Zymomonas mobilis ZMO0629 (Flagellin)

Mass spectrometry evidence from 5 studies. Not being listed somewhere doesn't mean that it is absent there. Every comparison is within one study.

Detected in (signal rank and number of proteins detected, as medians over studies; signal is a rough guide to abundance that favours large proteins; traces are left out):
* cultured cells | #560 of 1500 (5 studies, 370 to 840)

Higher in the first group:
* oxygen exposure for 120 min vs anaerobic time zero, in Zymomonas mobilis ZM4 cultures in minimal glucose medium: 2.5-fold (n=3)
* sucrose-adapted growth vs glucose growth, in extracellular fraction (culture supernatant) of Zymomonas mobilis ZM4 expressing Caulobacter crescentus glycosyl hydrolase GH3: 1.9-fold (n=3)
* aerobic vs anaerobic growth, rich medium, stationary phase, in Zymomonas mobilis ZM4 cells grown in rich medium with glucose: 1.8-fold (n=3)
* minimal vs rich medium, anaerobic, growth phase, in Zymomonas mobilis ZM4 cells grown in minimal medium with glucose vs Zymomonas mobilis ZM4 cells grown in rich medium with glucose: 2.2-fold (n=3)
* 6 h vs first sample during ammonium-limited shift to N2 fixation, in anaerobic minimal-medium cultures of Zymomonas mobilis ZM4 grown on glucose: 1.6-fold (n=3)

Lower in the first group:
* 100% hydrolysate vs minimal medium, in Zymomonas mobilis ZM4 cultures grown anaerobically: 2.8-fold (n=3)